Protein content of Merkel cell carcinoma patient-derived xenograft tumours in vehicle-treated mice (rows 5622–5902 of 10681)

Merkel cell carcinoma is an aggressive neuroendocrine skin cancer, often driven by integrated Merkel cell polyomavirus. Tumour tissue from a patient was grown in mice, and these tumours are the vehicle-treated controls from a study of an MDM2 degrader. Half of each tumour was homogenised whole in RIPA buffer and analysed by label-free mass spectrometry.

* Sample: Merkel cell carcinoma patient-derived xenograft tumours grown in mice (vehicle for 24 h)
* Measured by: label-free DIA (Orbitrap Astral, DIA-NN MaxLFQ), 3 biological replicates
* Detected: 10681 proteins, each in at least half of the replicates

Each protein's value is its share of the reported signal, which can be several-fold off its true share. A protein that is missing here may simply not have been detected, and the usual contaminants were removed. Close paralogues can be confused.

* TMEM245 – Transmembrane protein 245; 15 ppm
* PMM1 – Phosphomannomutase 1; 15 ppm
* TMOD2 – Tropomodulin-2; 15 ppm
* SNAPC2 – snRNA-activating protein complex subunit 2; 15 ppm
* FA2H – Fatty acid 2-hydroxylase; 15 ppm
* HMGN4 – High mobility group nucleosome-binding domain-containing protein 4; 15 ppm
* SLC8A2 – Sodium/calcium exchanger 2; 15 ppm
* PMS1 – PMS1 protein homolog 1; 15 ppm
* PLA2G15 – Lysosomal phospholipase A and acyltransferase; 15 ppm
* NFATC3 – Nuclear factor of activated T-cells, cytoplasmic 3; 15 ppm
* RPS6KB2 – Ribosomal protein S6 kinase beta-2; 15 ppm
* GPCPD1 – Glycerophosphocholine phosphodiesterase GPCPD1; 15 ppm
* WWP2 – NEDD4-like E3 ubiquitin-protein ligase WWP2; 15 ppm
* KAT2B – Histone acetyltransferase KAT2B; 15 ppm
* TRIO – Triple functional domain protein; 15 ppm
* SPDL1 – Protein Spindly; 15 ppm
* PEX3 – Peroxisomal biogenesis factor 3; 15 ppm
* IRAK4 – Interleukin-1 receptor-associated kinase 4; 15 ppm
* EBAG9 – Receptor-binding cancer antigen expressed on SiSo cells; 15 ppm
* MTRES1 – Mitochondrial transcription rescue factor 1; 15 ppm
* CAVIN2 – Caveolae-associated protein 2; 15 ppm
* UBAC2 – Ubiquitin-associated domain-containing protein 2; 15 ppm
* SC5D – Lathosterol oxidase; 15 ppm
* SYPL1 – Synaptophysin-like protein 1; 15 ppm
* THY1 – Thy-1 membrane glycoprotein; 15 ppm
* ATE1 – Arginyl-tRNA--protein transferase 1; 15 ppm
* PARP2 – Poly [ADP-ribose] polymerase 2; 15 ppm
* TARS3 – Threonine--tRNA ligase 2, cytoplasmic; 15 ppm
* FASTKD1 – FAST kinase domain-containing protein 1, mitochondrial; 15 ppm
* PLEKHA7 – Pleckstrin homology domain-containing family A member 7; 15 ppm
* LGALSL – Galectin-related protein; 15 ppm
* YIPF5 – Protein YIPF5; 15 ppm
* IFT88 – Intraflagellar transport protein 88 homolog; 15 ppm
* APPBP2 – Amyloid protein-binding protein 2; 15 ppm
* FAM3A – Protein FAM3A; 15 ppm
* LENG1 – Leukocyte receptor cluster member 1; 15 ppm
* RAD9A – Cell cycle checkpoint control protein RAD9A; 15 ppm
* STX16 – Syntaxin-16; 15 ppm
* DCAF6 – DDB1- and CUL4-associated factor 6; 15 ppm
* ALG12 – Dol-P-Man:Man(7)GlcNAc(2)-PP-Dol alpha-1,6-mannosyltransferase; 15 ppm
* SELENOF – Selenoprotein F; 15 ppm
* ABLIM2 – Actin-binding LIM protein 2; 15 ppm
* LIN54 – Protein lin-54 homolog; 15 ppm
* ANKRD39 – Ankyrin repeat domain-containing protein 39; 15 ppm
* PTPRS – Receptor-type tyrosine-protein phosphatase S; 15 ppm
* PDCD2L – Programmed cell death protein 2-like; 15 ppm
* PRNP – Major prion protein; 15 ppm
* IMPA2 – Inositol monophosphatase 2; 15 ppm
* WDR45 – WD repeat domain phosphoinositide-interacting protein 4; 15 ppm
* MKRN2 – E3 ubiquitin-protein ligase makorin-2; 15 ppm
* EPC1 – Enhancer of polycomb homolog 1; 15 ppm
* MAML1 – Mastermind-like protein 1; 15 ppm
* ZNF141 – Zinc finger protein 141; 15 ppm
* SPIN2B – Spindlin-2B; 15 ppm
* NBDY – Negative regulator of P-body association; 15 ppm
* NFRKB – Nuclear factor related to kappa-B-binding protein; 15 ppm
* ALG1 – Chitobiosyldiphosphodolichol beta-mannosyltransferase; 15 ppm
* AGRN – Agrin; 15 ppm
* ARAP1 – Arf-GAP with Rho-GAP domain, ANK repeat and PH domain-containing protein 1; 15 ppm
* UBE2H – Ubiquitin-conjugating enzyme E2 H; 15 ppm
* GON4L – GON-4-like protein; 15 ppm
* TUFT1 – Tuftelin; 15 ppm
* NANP – N-acylneuraminate-9-phosphatase; 15 ppm
* SPOCK1 – Testican-1; 15 ppm
* CNPY1 – Protein canopy homolog 1; 15 ppm
* KBTBD2 – Kelch repeat and BTB domain-containing protein 2; 15 ppm
* TRPT1 – tRNA 2'-phosphotransferase 1; 15 ppm
* MAOB – Amine oxidase [flavin-containing] B; 15 ppm
* HLCS – Biotin--protein ligase; 15 ppm
* ALDH1A2 – Retinal dehydrogenase 2; 15 ppm
* TFB1M – Dimethyladenosine transferase 1, mitochondrial; 15 ppm
* LIAS – Lipoyl synthase, mitochondrial; 15 ppm
* DSCC1 – Sister chromatid cohesion protein DCC1; 15 ppm
* GPATCH1 – G patch domain-containing protein 1; 15 ppm
* CRCP – DNA-directed RNA polymerase III subunit RPC9; 15 ppm
* JTB – Protein JTB; 15 ppm
* ZBTB20 – Zinc finger and BTB domain-containing protein 20; 14 ppm
* TAF5 – Transcription initiation factor TFIID subunit 5; 14 ppm
* ZNF423 – Zinc finger protein 423; 14 ppm
* HGSNAT – Heparan-alpha-glucosaminide N-acetyltransferase; 14 ppm
* COPRS – Coordinator of PRMT5 and differentiation stimulator; 14 ppm
* FMNL2 – Formin-like protein 2; 14 ppm
* HPCA – Neuron-specific calcium-binding protein hippocalcin; 14 ppm
* ALX3 – Homeobox protein aristaless-like 3; 14 ppm
* SOAT1 – Sterol O-acyltransferase 1; 14 ppm
* SLC4A2 – Anion exchange protein 2; 14 ppm
* IFT74 – Intraflagellar transport protein 74 homolog; 14 ppm
* MOCS3 – Adenylyltransferase and sulfurtransferase MOCS3; 14 ppm
* SYN1 – Synapsin-1; 14 ppm
* WDR47 – WD repeat-containing protein 47; 14 ppm
* APLP2 – Amyloid beta precursor like protein 2; 14 ppm
* DNAJC17 – DnaJ homolog subfamily C member 17; 14 ppm
* MON1B – Vacuolar fusion protein MON1 homolog B; 14 ppm
* ARHGAP18 – Rho GTPase-activating protein 18; 14 ppm
* GTF2H3 – General transcription factor IIH subunit 3; 14 ppm
* SLC30A5 – Proton-coupled zinc antiporter SLC30A5; 14 ppm
* COIL – Coilin; 14 ppm
* LYRM2 – LYR motif-containing protein 2; 14 ppm
* TMTC4 – Protein O-mannosyl-transferase TMTC4; 14 ppm
* MACROD2 – ADP-ribose glycohydrolase MACROD2; 14 ppm
* HSD17B7 – 3-keto-steroid reductase/17-beta-hydroxysteroid dehydrogenase 7; 14 ppm
* CTNNA2 – Catenin alpha-2; 14 ppm
* TSC1 – Hamartin; 14 ppm
* GGCX – Vitamin K-dependent gamma-carboxylase; 14 ppm
* MED21 – Mediator of RNA polymerase II transcription subunit 21; 14 ppm
* HAUS1 – HAUS augmin-like complex subunit 1; 14 ppm
* TGM2 – Protein-glutamine gamma-glutamyltransferase 2; 14 ppm
* FBXO3 – F-box only protein 3; 14 ppm
* AMMECR1 – Nuclear protein AMMECR1; 14 ppm
* MARF1 – Meiosis regulator and mRNA stability factor 1; 14 ppm
* FIZ1 – Flt3-interacting zinc finger protein 1; 14 ppm
* GMNN – Geminin; 14 ppm
* ADAMTS9 – A disintegrin and metalloproteinase with thrombospondin motifs 9; 14 ppm
* KMT2D – Histone-lysine N-methyltransferase 2D; 14 ppm
* ABHD17B – Alpha/beta hydrolase domain-containing protein 17B; 14 ppm
* BSN – Protein bassoon; 14 ppm
* NUP42 – Nucleoporin NUP42; 14 ppm
* TBK1 – Serine/threonine-protein kinase TBK1; 14 ppm
* TMEM131 – Transmembrane protein 131; 14 ppm
* GAP43 – Neuromodulin; 14 ppm
* ABTB3 – Ankyrin repeat- and BTB/POZ domain-containing protein 3; 14 ppm
* GPX8 – Probable glutathione peroxidase 8; 14 ppm
* FSAF1 – 40S small subunit processome assembly factor 1; 14 ppm
* GRAMD4 – GRAM domain-containing protein 4; 14 ppm
* JAG2 – Protein jagged-2; 14 ppm
* POU3F2 – POU domain, class 3, transcription factor 2; 14 ppm
* GGA3 – ADP-ribosylation factor-binding protein GGA3; 14 ppm
* MTMR6 – Phosphatidylinositol-3,5-bisphosphate 3-phosphatase MTMR6; 14 ppm
* BLTP3B – Bridge-like lipid transfer protein family member 3B; 14 ppm
* NFKBIE – NF-kappa-B inhibitor epsilon; 14 ppm
* SPECC1 – Cytospin-B; 14 ppm
* ATRAID – All-trans retinoic acid-induced differentiation factor; 14 ppm
* ACSL6 – Long-chain-fatty-acid--CoA ligase 6; 14 ppm
* USP1 – Ubiquitin carboxyl-terminal hydrolase 1; 14 ppm
* TRAF4 – TNF receptor-associated factor 4; 14 ppm
* MTRFR – Mitochondrial translation release factor in rescue; 14 ppm
* RND3 – Rho-related GTP-binding protein RhoE; 14 ppm
* BRAF – Serine/threonine-protein kinase B-raf; 14 ppm
* MUS81 – Structure-specific endonuclease subunit MUS81; 14 ppm
* PIGA – Phosphatidylinositol N-acetylglucosaminyltransferase subunit A; 14 ppm
* PJA2 – E3 ubiquitin-protein ligase Praja-2; 14 ppm
* PECR – Peroxisomal trans-2-enoyl-CoA reductase; 14 ppm
* LAMB2 – Laminin subunit beta-2; 14 ppm
* DROSHA – Ribonuclease 3; 14 ppm
* MAP4K3 – Mitogen-activated protein kinase kinase kinase kinase 3; 14 ppm
* KANSL1 – KAT8 regulatory NSL complex subunit 1; 14 ppm
* POLR2M – DNA-directed RNA polymerase II subunit GRINL1A; 14 ppm
* SUPT7L – STAGA complex 65 subunit gamma; 14 ppm
* SLC4A7 – Sodium bicarbonate cotransporter 3; 14 ppm
* STAT6 – Signal transducer and activator of transcription 6; 14 ppm
* SLC11A2 – Natural resistance-associated macrophage protein 2; 14 ppm
* AP3M2 – AP-3 complex subunit mu-2; 14 ppm
* ACSL3 – Fatty acid CoA ligase Acsl3; 14 ppm
* C5orf22 – UPF0489 protein C5orf22; 14 ppm
* EOGT – EGF domain-specific O-linked N-acetylglucosamine transferase; 14 ppm
* ZNF281 – Zinc finger protein 281; 14 ppm
* L1RE1 – LINE-1 retrotransposable element ORF1 protein; 14 ppm
* C1orf52 – UPF0690 protein C1orf52; 14 ppm
* AMFR – E3 ubiquitin-protein ligase AMFR; 14 ppm
* MGAT2 – Alpha-1,6-mannosyl-glycoprotein 2-beta-N-acetylglucosaminyltransferase; 14 ppm
* EHD3 – EH domain-containing protein 3; 14 ppm
* MTARC2 – Mitochondrial amidoxime reducing component 2; 14 ppm
* MAP2K4 – Dual specificity mitogen-activated protein kinase kinase 4; 14 ppm
* RUSC1 – AP-4 complex accessory subunit RUSC1; 14 ppm
* UBE2G1 – Ubiquitin-conjugating enzyme E2 G1; 14 ppm
* ESS2 – Splicing factor ESS-2 homolog; 14 ppm
* FADD – FAS-associated death domain protein; 14 ppm
* ATAT1 – Alpha-tubulin N-acetyltransferase 1; 14 ppm
* ATG9A – Autophagy-related protein 9A; 14 ppm
* COMMD3 – COMM domain-containing protein 3; 14 ppm
* ZBTB11 – Zinc finger and BTB domain-containing protein 11; 14 ppm
* FMO4 – Dimethylaniline monooxygenase [N-oxide-forming] 4; 14 ppm
* DLG5 – Disks large homolog 5; 14 ppm
* PCMTD1 – Protein-L-isoaspartate O-methyltransferase domain-containing protein 1; 14 ppm
* ACOT8 – Acyl-coenzyme A thioesterase 8; 14 ppm
* PAN3 – PAN2-PAN3 deadenylation complex subunit PAN3; 14 ppm
* CYP2U1 – Cytochrome P450 2U1; 14 ppm
* RALBP1 – RalA-binding protein 1; 14 ppm
* PUS7L – Pseudouridylate synthase PUS7L; 14 ppm
* BNIP1 – Vesicle transport protein SEC20; 14 ppm
* CENPF – Centromere protein F; 14 ppm
* FOCAD – Focadhesin; 14 ppm
* MOCS2 – Molybdopterin synthase catalytic subunit; 14 ppm
* DICER1 – Endoribonuclease Dicer; 14 ppm
* TRPM2 – Transient receptor potential cation channel subfamily M member 2; 14 ppm
* FBRS – Probable fibrosin-1; 14 ppm
* ATAD2B – ATPase family AAA domain-containing protein 2B; 14 ppm
* HELZ – Probable helicase with zinc finger domain; 14 ppm
* WRN – Bifunctional 3'-5' exonuclease/ATP-dependent helicase WRN; 14 ppm
* ZHX2 – Zinc fingers and homeoboxes protein 2; 14 ppm
* SVBP – Small vasohibin-binding protein; 14 ppm
* AP1G2 – AP-1 complex subunit gamma-like 2; 14 ppm
* NQO2 – Ribosyldihydronicotinamide dehydrogenase [quinone]; 14 ppm
* KLHL36 – Kelch-like protein 36; 14 ppm
* SIRT6 – NAD-dependent protein deacylase sirtuin-6; 14 ppm
* TMEM63B – Mechanosensitive cation channel TMEM63B; 14 ppm
* TSC22D4 – TSC22 domain family protein 4; 14 ppm
* WIPF1 – WAS/WASL-interacting protein family member 1; 14 ppm
* EPC2 – Enhancer of polycomb homolog 2; 14 ppm
* PIAS2 – E3 SUMO-protein ligase PIAS2; 14 ppm
* SOWAHC – Ankyrin repeat domain-containing protein SOWAHC; 14 ppm
* ABHD4 – (Lyso)-N-acylphosphatidylethanolamine lipase; 14 ppm
* CCNB2 – G2/mitotic-specific cyclin-B2; 14 ppm
* FAM89B – Leucine repeat adapter protein 25; 14 ppm
* SHARPIN – Sharpin; 14 ppm
* MRPS17 – Small ribosomal subunit protein uS17m; 14 ppm
* GNPTG – N-acetylglucosamine-1-phosphotransferase subunit gamma; 14 ppm
* SWAP70 – Switch-associated protein 70; 14 ppm
* VAV3 – Guanine nucleotide exchange factor VAV3; 14 ppm
* PODN – Podocan; 14 ppm
* FAM118B – Protein FAM118B; 14 ppm
* TPX2 – Targeting protein for Xklp2; 14 ppm
* MED24 – Mediator of RNA polymerase II transcription subunit 24; 14 ppm
* ALKBH4 – Alpha-ketoglutarate-dependent dioxygenase alkB homolog 4; 14 ppm
* PPP1R9B – Neurabin-2; 14 ppm
* FOLR1 – Folate receptor alpha; 14 ppm
* S100A13 – Protein S100-A13; 14 ppm
* FCHSD2 – F-BAR and double SH3 domains protein 2; 14 ppm
* LPIN1 – Phosphatidate phosphatase LPIN1; 14 ppm
* RXRA – Retinoic acid receptor RXR-alpha; 14 ppm
* BAZ2B – Bromodomain adjacent to zinc finger domain protein 2B; 14 ppm
* LACTB – Serine beta-lactamase-like protein LACTB, mitochondrial; 14 ppm
* PDCD1 – Programmed cell death protein 1; 14 ppm
* DOCK1 – Dedicator of cytokinesis protein 1; 14 ppm
* ISCA1 – Iron-sulfur cluster assembly 1 homolog, mitochondrial; 14 ppm
* RNF41 – E3 ubiquitin-protein ligase NRDP1; 14 ppm
* MED14 – Mediator of RNA polymerase II transcription subunit 14; 14 ppm
* PARD6G – Partitioning defective 6 homolog gamma; 14 ppm
* ST3GAL1 – CMP-N-acetylneuraminate-beta-galactosamide-alpha-2,3-sialyltransferase 1; 14 ppm
* ZNF524 – Zinc finger protein 524; 14 ppm
* RNF181 – E3 ubiquitin-protein ligase RNF181; 14 ppm
* TAOK2 – Serine/threonine-protein kinase TAO2; 14 ppm
* UPRT – Uracil phosphoribosyltransferase homolog; 14 ppm
* CIT – Citron Rho-interacting kinase; 14 ppm
* TUBGCP4 – Gamma-tubulin complex component 4; 14 ppm
* WDR55 – WD repeat-containing protein 55; 14 ppm
* HERC4 – Probable E3 ubiquitin-protein ligase HERC4; 14 ppm
* HEPHL1 – Ferroxidase HEPHL1; 14 ppm
* LLGL1 – Lethal(2) giant larvae protein homolog 1; 14 ppm
* FBXL17 – F-box/LRR-repeat protein 17; 14 ppm
* COMMD1 – COMM domain-containing protein 1; 14 ppm
* ZNF260 – Zinc finger protein 260; 14 ppm
* HSD17B11 – Estradiol 17-beta-dehydrogenase 11; 14 ppm
* ABCA1 – Phospholipid-transporting ATPase ABCA1; 14 ppm
* MED29 – Mediator of RNA polymerase II transcription subunit 29; 14 ppm
* ZBTB10 – Zinc finger and BTB domain-containing protein 10; 14 ppm
* MNX1 – Motor neuron and pancreas homeobox protein 1; 14 ppm
* CHST9 – Carbohydrate sulfotransferase 9; 14 ppm
* HELZ2 – 3'-5' exoribonuclease HELZ2; 14 ppm
* SLK – STE20-like serine/threonine-protein kinase; 14 ppm
* OLFML3 – Olfactomedin-like protein 3; 14 ppm
* ZNF827 – Zinc finger protein 827; 14 ppm
* DENND6A – Protein DENND6A; 14 ppm
* ZNF618 – Zinc finger protein 618; 14 ppm
* CDK5RAP1 – Mitochondrial tRNA methylthiotransferase CDK5RAP1; 14 ppm
* ZBTB14 – Zinc finger and BTB domain-containing protein 14; 14 ppm
* DPP10 – Inactive dipeptidyl peptidase 10; 14 ppm
* KPNA4 – Importin subunit alpha-3; 14 ppm
* TSC2 – Tuberin; 14 ppm
* ZBTB1 – Zinc finger and BTB domain-containing protein 1; 14 ppm
* RNF135 – E3 ubiquitin-protein ligase RNF135; 14 ppm
* GTPBP3 – 5-taurinomethyluridine-[tRNA] synthase subunit GTPB3, mitochondrial; 14 ppm
* ZNF551 – Zinc finger protein 551; 14 ppm
* ANAPC2 – Anaphase-promoting complex subunit 2; 14 ppm
* WDR89 – WD repeat-containing protein 89; 14 ppm
* FBXW11 – F-box/WD repeat-containing protein 11; 14 ppm
* NFX1 – Transcriptional repressor NF-X1; 14 ppm
* TMF1 – TATA element modulatory factor; 14 ppm
* SLC12A9 – Solute carrier family 12 member 9; 14 ppm
* NME6 – Nucleoside diphosphate kinase 6; 14 ppm
* SRGAP1 – SLIT-ROBO Rho GTPase-activating protein 1; 14 ppm
* AHCYL2 – Adenosylhomocysteinase 3; 14 ppm
* RIOK2 – Serine/threonine-protein kinase RIO2; 14 ppm
* ZNF770 – Zinc finger protein 770; 14 ppm
* BEND5 – BEN domain-containing protein 5; 13 ppm
* TECPR1 – Tectonin beta-propeller repeat-containing protein 1; 13 ppm
* DUS2 – tRNA-dihydrouridine(20) synthase [NAD(P)+]-like; 13 ppm
* SAP30L – Histone deacetylase complex subunit SAP30L; 13 ppm
* GYG1 – Glycogenin-1; 13 ppm
* MEX3A – RNA-binding protein MEX3A; 13 ppm
* ATR – Serine/threonine-protein kinase ATR; 13 ppm